**LOC102548506, Rattus norvegicus [A0A8I6A5Y8]**

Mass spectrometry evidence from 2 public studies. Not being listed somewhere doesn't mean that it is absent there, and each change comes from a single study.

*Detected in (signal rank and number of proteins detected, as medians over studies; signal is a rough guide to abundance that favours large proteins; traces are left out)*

skeletal muscle — #950 of 3400 (1 study)
testis — #1300 of 4400 (2 studies, 1000 to 1600)
lung — #3300 of 5100 (1 study)

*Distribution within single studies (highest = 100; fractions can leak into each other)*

skeletal muscle 100, testis 94, lung 17

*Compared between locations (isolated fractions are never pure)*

testis vs kidney [Rattus norvegicus]: quantified only in testis (n=4)